Title: JAL5 (Jacalin-related lectin 5) in Arabidopsis thaliana

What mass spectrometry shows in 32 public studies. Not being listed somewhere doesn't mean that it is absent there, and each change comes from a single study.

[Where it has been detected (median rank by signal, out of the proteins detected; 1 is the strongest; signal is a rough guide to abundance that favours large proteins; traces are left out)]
• leaf epidermis (Arabidopsis thaliana with Fusarium graminearum) | #440 of 3600 (1 study)
• leaf epidermis | #640 of 3700 (1 study)
• leaf | #810 of 2600 (9 studies, middle half 470 to 1300)
• shoot | #2200 of 4400 (3 studies, 1500 to 4100)
• whole plant | #2200 of 4600 (5 studies, 2000 to 6000)
• seedling | #3200 of 5600 (6 studies, 1000 to 4200)

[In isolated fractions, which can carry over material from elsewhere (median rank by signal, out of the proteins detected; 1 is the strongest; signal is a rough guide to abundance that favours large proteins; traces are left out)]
• leaf, membranes | #590 of 2600 (1 study)
• leaf apoplast, apoplastic fluid | #500 of 1800 (1 study)
• leaf apoplast, apoplastic fluid (Arabidopsis thaliana with Albugo laibachii) | #530 of 2000 (1 study)
• leaf apoplast, apoplastic fluid (Arabidopsis thaliana with Albugo candida) | #570 of 2000 (1 study)

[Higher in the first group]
• jasmonic acid vs control medium, in chromatin-enriched fraction of 5-day-old etiolated Arabidopsis thaliana Col-0 seedling shoots: quantified only in WT JA (n=2)
• low phosphate with jasmonic acid vs control medium, in chromatin-enriched fraction of 5-day-old etiolated Arabidopsis thaliana Col-0 seedling shoots: quantified only in WT low Pi+JA (n=3)
• jasmonic acid vs control medium, in chromatin-enriched fraction of 5-day-old etiolated Arabidopsis thaliana al6 mutant seedling shoots: quantified only in al6 JA (n=3)
• 150 mM NaCl for 2 days vs untreated, in Col-0, in seedlings of Arabidopsis thaliana Col-0: quantified only in Col-0 salt (n=3)
• snap33-1 mutant vs wild type, in 12-day-old Arabidopsis thaliana seedlings: 37x (n=3)

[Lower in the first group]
• hypk-1 mutant vs wild type, in leaves of Arabidopsis thaliana plants: 1.6x (n=3)
• pNHP1 line vs wild type, in leaves of 28-day-old Arabidopsis thaliana plants: 1.6x (n=3)
• imbibed (48 h) vs after-ripened seeds, monosomal fraction, in seeds of Arabidopsis thaliana accession Cvi-0: quantified only in Cvi AR mono (n=3)
• carbon starvation vs control with carbon, in atg7 knockout, in Arabidopsis thaliana plants: quantified only in atg7 control (n=4)

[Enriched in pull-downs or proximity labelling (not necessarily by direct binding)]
• SPL-GFP anti-GFP pull-down vs input, in anti-GFP pull-downs from nuclear extracts of induced inflorescences of Arabidopsis thaliana pSPL:SPL-GFP pAP1:AP1-GR ap1 cal plants at 9 days after induction vs nuclear extracts of induced inflorescences of Arabidopsis thaliana pSPL:SPL-GFP pAP1:AP1-GR ap1 cal plants at 9 days after induction: 5.1x (n=4)